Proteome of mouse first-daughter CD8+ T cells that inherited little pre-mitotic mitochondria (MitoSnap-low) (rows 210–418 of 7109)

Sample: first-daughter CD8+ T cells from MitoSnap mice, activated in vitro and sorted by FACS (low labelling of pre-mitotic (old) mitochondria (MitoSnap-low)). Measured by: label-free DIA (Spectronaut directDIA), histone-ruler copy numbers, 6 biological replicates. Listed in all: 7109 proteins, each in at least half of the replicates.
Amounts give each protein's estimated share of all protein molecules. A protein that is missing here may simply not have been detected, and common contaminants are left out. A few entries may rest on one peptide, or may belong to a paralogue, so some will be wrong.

Eif2s1 (Eukaryotic translation initiation factor 2 subunit 1) [Q6ZWX6]: 0.072%; Pebp1 (Phosphatidylethanolamine-binding protein 1) [P70296]: 0.071%; Shmt2 (Serine hydroxymethyltransferase, mitochondrial) [Q9CZN7]: 0.07%; Prdx6 (Peroxiredoxin-6) [O08709]: 0.07%; Phb1 (Prohibitin 1) [P67778]: 0.069%; Rac1 (Ras-related C3 botulinum toxin substrate 1) [P63001]: 0.069%; Rps29 (Small ribosomal subunit protein uS14) [P62274]: 0.068%; Mdh1 (Malate dehydrogenase, cytoplasmic) [P14152]: 0.067%; Ppib (Peptidyl-prolyl cis-trans isomerase B) [P24369]: 0.066%; Myl12b (Myosin regulatory light chain 12B) [Q3THE2]: 0.066%.
Stmn1 (Stathmin) [P54227]: 0.066%; Srm (Spermidine synthase) [Q64674]: 0.065%; Phgdh (D-3-phosphoglycerate dehydrogenase) [Q61753]: 0.065%; Snrpd1 (Small nuclear ribonucleoprotein Sm D1) [P62315]: 0.065%; Ube2n (Ubiquitin-conjugating enzyme E2 N) [P61089]: 0.065%; Atic (Bifunctional purine biosynthesis protein ATIC) [Q9CWJ9]: 0.065%; Rap1a (Ras-related protein Rap-1A) [P62835]: 0.064%; Hsp90b1 (Endoplasmin) [P08113]: 0.064%; Rpl36 (Large ribosomal subunit protein eL36) [P47964]: 0.063%; Ahcy (Adenosylhomocysteinase) [P50247]: 0.063%.
Arpc4 (Actin-related protein 2/3 complex subunit 4) [P59999]: 0.063%; Rpl37a (Large ribosomal subunit protein eL43) [P61514]: 0.063%; Rpl36a (Large ribosomal subunit protein eL42) [P83882]: 0.062%; Fkbp1a (Peptidyl-prolyl cis-trans isomerase FKBP1A) [P26883]: 0.062%; Nudc (Nuclear migration protein nudC) [O35685]: 0.062%; Anxa6 (Annexin A6) [P14824]: 0.062%; Hnrnpd (Heterogeneous nuclear ribonucleoprotein D0) [Q60668]: 0.062%; Rps27 (Small ribosomal subunit protein eS27) [Q6ZWU9]: 0.062%; Hnrnph1 (Heterogeneous nuclear ribonucleoprotein H) [O35737]: 0.062%; Cap1 (Adenylyl cyclase-associated protein 1) [P40124]: 0.061%.
Nono (Non-POU domain-containing octamer-binding protein) [Q99K48]: 0.061%; Gpi (Glucose-6-phosphate isomerase) [P06745]: 0.061%; Abracl (Costars family protein ABRACL) [Q4KML4]: 0.06%; Myh9 (Myosin-9) [Q8VDD5]: 0.059%; Ddx5 (Probable ATP-dependent RNA helicase DDX5) [Q61656]: 0.059%; Hnrnpl (Heterogeneous nuclear ribonucleoprotein L) [Q8R081]: 0.059%; Got2 (Aspartate aminotransferase, mitochondrial) [P05202]: 0.059%; Sarnp (SAP domain-containing ribonucleoprotein) [Q9D1J3]: 0.058%; Arpc2 (Actin-related protein 2/3 complex subunit 2) [Q9CVB6]: 0.058%; Sumo2 (Small ubiquitin-related modifier 2) [P61957]: 0.058%.
Cacybp (Calcyclin-binding protein) [Q9CXW3]: 0.057%; Clic1 (Chloride intracellular channel protein 1) [Q9Z1Q5]: 0.057%; Psat1 (Phosphoserine aminotransferase) [Q99K85]: 0.057%; Vdac2 (Non-selective voltage-gated ion channel VDAC2) [Q60930]: 0.056%; Ddx3x (ATP-dependent RNA helicase DDX3X) [Q62167]: 0.056%; Actr3 (Actin-related protein 3) [Q99JY9]: 0.056%; Erh (Enhancer of rudimentary homolog) [P84089]: 0.055%; Ppid (Peptidyl-prolyl cis-trans isomerase D) [Q9CR16]: 0.055%; Park7 (Parkinson disease protein 7 homolog) [Q99LX0]: 0.055%; Ptges3 (Prostaglandin E synthase 3) [Q9R0Q7]: 0.055%.
Anp32a (Acidic leucine-rich nuclear phosphoprotein 32 family member A) [O35381]: 0.054%; Cbx3 (Chromobox protein homolog 3) [P23198]: 0.054%; Nap1l1 (Nucleosome assembly protein 1-like 1) [P28656]: 0.054%; Ube2v1 (Ubiquitin-conjugating enzyme E2 variant 1) [Q9CZY3]: 0.054%; Psmb1 (Proteasome subunit beta type-1) [O09061]: 0.054%; Capza1 (F-actin-capping protein subunit alpha-1) [P47753]: 0.054%; Sh3bgrl3 (SH3 domain-binding glutamic acid-rich-like protein 3) [Q91VW3]: 0.052%; Mybbp1a (Myb-binding protein 1A) [Q7TPV4]: 0.052%; Eif6 (Eukaryotic translation initiation factor 6) [O55135]: 0.052%; Sfpq (Splicing factor, proline- and glutamine-rich) [Q8VIJ6]: 0.051%.
Prdx2 (Peroxiredoxin-2) [Q61171]: 0.051%; P4hb (Protein disulfide-isomerase) [P09103]: 0.05%; Macroh2a1 (Core histone macro-H2A.1) [Q9QZQ8]: 0.05%; Msn (Moesin) [P26041]: 0.05%; Ywhaq (14-3-3 protein theta) [P68254]: 0.05%; Capzb (F-actin-capping protein subunit beta) [P47757]: 0.05%; Rbm8a (RNA-binding protein 8A) [Q9CWZ3]: 0.049%; Vdac1 (Non-selective voltage-gated ion channel VDAC1) [Q60932]: 0.049%; Banf1 (Barrier-to-autointegration factor) [O54962]: 0.049%; Rbbp4 (Histone-binding protein RBBP4) [Q60972]: 0.049%.
Gdi2 (Rab GDP dissociation inhibitor beta) [Q61598]: 0.048%; Slc25a3 (Solute carrier family 25 member 3) [Q8VEM8]: 0.048%; Kpnb1 (Importin subunit beta-1) [P70168]: 0.048%; Nop56 (Nucleolar protein 56) [Q9D6Z1]: 0.048%; Smc4 (Structural maintenance of chromosomes protein 4) [Q8CG47]: 0.048%; Hnrnpf (Heterogeneous nuclear ribonucleoprotein F) [Q9Z2X1]: 0.048%; Psmb2 (Proteasome subunit beta type-2) [Q9R1P3]: 0.048%; Rcc2 (Protein RCC2) [Q8BK67]: 0.047%; Hspa4 (Heat shock 70 kDa protein 4) [Q61316]: 0.047%; Rab7a (Ras-related protein Rab-7a) [P51150]: 0.047%.
Elavl1 (ELAV-like protein 1) [P70372]: 0.047%; Snrpe (Small nuclear ribonucleoprotein E) [P62305]: 0.046%; Impdh2 (Inosine-5'-monophosphate dehydrogenase 2) [P24547]: 0.046%; Rsl1d1 (Ribosomal L1 domain-containing protein 1) [Q8BVY0]: 0.046%; Npm3 (Nucleoplasmin-3) [Q9CPP0]: 0.046%; Snrpg (Small nuclear ribonucleoprotein G) [P62309]: 0.046%; Psma4 (Proteasome subunit alpha type-4) [Q9R1P0]: 0.045%; Fkbp4 (Peptidyl-prolyl cis-trans isomerase FKBP4) [P30416]: 0.045%; Psma3 (Proteasome subunit alpha type-3) [O70435]: 0.044%; Hprt1 (Hypoxanthine-guanine phosphoribosyltransferase) [P00493]: 0.044%.
Aprt (Adenine phosphoribosyltransferase) [P08030]: 0.044%; Cep162 (Centrosomal protein of 162 kDa) [Q6ZQ06]: 0.044%; G3bp1 (Ras GTPase-activating protein-binding protein 1) [P97855]: 0.044%; Ruvbl2 (RuvB-like 2) [Q9WTM5]: 0.044%; Atp5mf (ATP synthase F(0) complex subunit f, mitochondrial) [P56135]: 0.043%; Ptpn6 (Tyrosine-protein phosphatase non-receptor type 6) [P29351]: 0.043%; Rbm3 (RNA-binding protein 3) [O89086]: 0.043%; Cox4i1 (Cytochrome c oxidase subunit 4 isoform 1, mitochondrial) [P19783]: 0.043%; Eif4a3 (Eukaryotic initiation factor 4A-III) [Q91VC3]: 0.043%; Ssb (Lupus La protein homolog) [P32067]: 0.043%.
Ybx3 (Y-box-binding protein 3) [Q9JKB3]: 0.043%; Magoh (Protein mago nashi homolog) [P61327]: 0.043%; Lmnb1 (Lamin-B1) [P14733]: 0.043%; Syncrip (Heterogeneous nuclear ribonucleoprotein Q) [Q7TMK9]: 0.043%; Dars1 (Aspartate--tRNA ligase, cytoplasmic) [Q922B2]: 0.042%; Elob (Elongin-B) [P62869]: 0.042%; Psma6 (Proteasome subunit alpha type-6) [Q9QUM9]: 0.042%; Psmc6 (26S proteasome regulatory subunit 10B) [P62334]: 0.042%; Ddx17 (Probable ATP-dependent RNA helicase DDX17) [Q501J6]: 0.041%; Uba1 (Ubiquitin-like modifier-activating enzyme 1) [Q02053]: 0.041%.
H2-D1 (H-2 class I histocompatibility antigen, D-B alpha chain) [P01899]: 0.041%; Alyref (THO complex subunit 4) [O08583]: 0.041%; Snrpa (U1 small nuclear ribonucleoprotein A) [Q62189]: 0.04%; Ube2d3/Ube2d2 (Ubiquitin-conjugating enzyme E2 D3) [P61079]: 0.04%; Jpt1 (Jupiter microtubule associated homolog 1) [P97825]: 0.04%; H2-K1 (H-2 class I histocompatibility antigen, K-B alpha chain) [P01901]: 0.04%; Anxa2 (Annexin A2) [P07356]: 0.039%; Ak2 (Adenylate kinase 2, mitochondrial) [Q9WTP6]: 0.039%; Arpc5 (Actin-related protein 2/3 complex subunit 5) [Q9CPW4]: 0.039%; Cs (Citrate synthase, mitochondrial) [Q9CZU6]: 0.039%.
Srsf2 (Serine/arginine-rich splicing factor 2) [Q62093]: 0.039%; Akr1b1 (Aldo-keto reductase family 1 member B1) [P45376]: 0.039%; Psma2 (Proteasome subunit alpha type-2) [P49722]: 0.039%; Arpc3 (Actin-related protein 2/3 complex subunit 3) [Q9JM76]: 0.039%; Tubb6 (Tubulin beta-6 chain) [Q922F4]: 0.039%; Cdc42 (Cell division control protein 42 homolog) [P60766]: 0.039%; Rac2 (Ras-related C3 botulinum toxin substrate 2) [Q05144]: 0.039%; Canx (Calnexin) [P35564]: 0.038%; Prmt1 (Protein arginine N-methyltransferase 1) [Q9JIF0]: 0.038%; Ube2i (SUMO-conjugating enzyme UBC9) [P63280]: 0.038%.
H3c2 (Histone H3.2) [P84228]: 0.038%; Slc39a8 (Metal cation symporter ZIP8) [Q91W10]: 0.038%; Ahsa1 (Activator of 90 kDa heat shock protein ATPase homolog 1) [Q8BK64]: 0.038%; Rpl22l1 (Ribosomal protein eL22-like 1) [Q9D7S7]: 0.038%; Eif3i (Eukaryotic translation initiation factor 3 subunit I) [Q9QZD9]: 0.038%; Eif3e (Eukaryotic translation initiation factor 3 subunit E) [P60229]: 0.038%; Cbln4 (Cerebellin-4) [Q8BME9]: 0.038%; Eif2s2 (Eukaryotic translation initiation factor 2 subunit 2) [Q99L45]: 0.037%; Khsrp (Far upstream element-binding protein 2) [Q3U0V1]: 0.037%; Rpl39 (Large ribosomal subunit protein eL39) [P62892]: 0.037%.
Mcm7 (DNA replication licensing factor MCM7) [Q61881]: 0.036%; Actr2 (Actin-related protein 2) [P61161]: 0.036%; Nop58 (Nucleolar protein 58) [Q6DFW4]: 0.036%; Hnrnpa0 (Heterogeneous nuclear ribonucleoprotein A0) [Q9CX86]: 0.036%; Psmc3 (26S proteasome regulatory subunit 6A) [O88685]: 0.036%; Atp5pd (ATP synthase peripheral stalk subunit d, mitochondrial) [Q9DCX2]: 0.036%; Tmpo (Lamina-associated polypeptide 2, isoforms beta/delta/epsilon/gamma) [Q61029]: 0.036%; Psmb3 (Proteasome subunit beta type-3) [Q9R1P1]: 0.036%; Cnbp (CCHC-type zinc finger nucleic acid binding protein) [P53996]: 0.036%; Sugt1 (Protein SGT1 homolog) [Q9CX34]: 0.036%.
Psmb4 (Proteasome subunit beta type-4) [P99026]: 0.036%; Ddt (D-dopachrome decarboxylase) [O35215]: 0.035%; Ruvbl1 (RuvB-like 1) [P60122]: 0.035%; Fabp5 (Fatty acid-binding protein 5) [Q05816]: 0.035%; Gstp1 (Glutathione S-transferase P 1) [P19157]: 0.035%; Rab15 (Ras-related protein Rab-15) [Q8K386]: 0.035%; Psme3 (Proteasome activator complex subunit 3) [P61290]: 0.035%; Etf1 (Eukaryotic peptide chain release factor subunit 1) [Q8BWY3]: 0.035%; Eif4h (Eukaryotic translation initiation factor 4H) [Q9WUK2]: 0.035%; Gimap4 (GTPase IMAP family member 4) [Q99JY3]: 0.035%.
Wdr1 (WD repeat-containing protein 1) [O88342]: 0.035%; Rhoc (Rho-related GTP-binding protein RhoC) [Q62159]: 0.035%; Raly (RNA-binding protein Raly) [Q64012]: 0.034%; Hdgf (Hepatoma-derived growth factor) [P51859]: 0.034%; Mcm3 (DNA replication licensing factor MCM3) [P25206]: 0.034%; Ywhah (14-3-3 protein eta) [P68510]: 0.034%; Rdx (Radixin) [P26043]: 0.034%; Mcm5 (DNA replication licensing factor MCM5) [P49718]: 0.034%; Umps (Uridine 5'-monophosphate synthase) [P13439]: 0.034%; Arpc1b (Actin-related protein 2/3 complex subunit 1B) [Q9WV32]: 0.033%.
Pdcd5 (Programmed cell death protein 5) [P56812]: 0.033%; Taldo1 (Transaldolase) [Q93092]: 0.033%; Psmb8 (Proteasome subunit beta type-8) [P28063]: 0.033%; Cndp2 (Cytosolic non-specific dipeptidase) [Q9D1A2]: 0.033%; Tardbp (TAR DNA-binding protein 43) [Q921F2]: 0.033%; Fus (RNA-binding protein FUS) [P56959]: 0.033%; Cycs (Cytochrome c, somatic) [P62897]: 0.032%; Paics (Bifunctional phosphoribosylaminoimidazole carboxylase/phosphoribosylaminoimidazole succinocarboxamide synthetase) [Q9DCL9]: 0.032%; Lrrc59 (Leucine-rich repeat-containing protein 59) [Q922Q8]: 0.032%; Stat1 (Signal transducer and activator of transcription 1) [P42225]: 0.032%.
Txnl1 (Thioredoxin-like protein 1) [Q8CDN6]: 0.032%; Eif1b (Eukaryotic translation initiation factor 1b) [Q9CXU9]: 0.032%; Ppp2ca (Serine/threonine-protein phosphatase 2A catalytic subunit alpha isoform) [P63330]: 0.032%; Nars1 (Asparagine--tRNA ligase, cytoplasmic) [Q8BP47]: 0.032%; Fkbp3 (Peptidyl-prolyl cis-trans isomerase FKBP3) [Q62446]: 0.032%; Sars1 (Serine--tRNA ligase, cytoplasmic) [P26638]: 0.032%; Actn1 (Alpha-actinin-1) [Q7TPR4]: 0.032%; Prpf19 (Pre-mRNA-processing factor 19) [Q99KP6]: 0.031%; U2af2 (Splicing factor U2AF 65 kDa subunit) [P26369]: 0.031%; Atp5f1d (ATP synthase F(1) complex subunit delta, mitochondrial) [Q9D3D9]: 0.031%.
Eif3b (Eukaryotic translation initiation factor 3 subunit B) [Q8JZQ9]: 0.031%; Tagln3 (Transgelin-3) [Q9R1Q8]: 0.031%; Kars1 (Lysine--tRNA ligase) [Q99MN1]: 0.031%; Srsf7 (Serine/arginine-rich splicing factor 7) [Q8BL97]: 0.031%; Eif3l (Eukaryotic translation initiation factor 3 subunit L) [Q8QZY1]: 0.031%; Pgd (6-phosphogluconate dehydrogenase, decarboxylating) [Q9DCD0]: 0.031%; Ywhab (14-3-3 protein beta/alpha) [Q9CQV8]: 0.03%; Prdx3 (Thioredoxin-dependent peroxide reductase, mitochondrial) [P20108]: 0.03%; Psmc4 (26S proteasome regulatory subunit 6B) [P54775]: 0.03%; Atp5me (ATP synthase F(0) complex subunit e, mitochondrial) [Q06185]: 0.03%.
Atp5po (ATP synthase peripheral stalk subunit OSCP, mitochondrial) [Q9DB20]: 0.03%; Dhfr (Dihydrofolate reductase) [P00375]: 0.03%; Trim28 (Transcription intermediary factor 1-beta) [Q62318]: 0.03%; Psmc2 (26S proteasome regulatory subunit 7) [P46471]: 0.03%; Psmc5 (26S proteasome regulatory subunit 8) [P62196]: 0.029%; Rcc1 (Regulator of chromosome condensation) [Q8VE37]: 0.029%; Ppp1cc (Serine/threonine-protein phosphatase PP1-gamma catalytic subunit) [P63087]: 0.029%; Snrpa1 (U2 small nuclear ribonucleoprotein A') [P57784]: 0.029%; Cyb5b (Cytochrome b5 type B) [Q9CQX2]: 0.029%.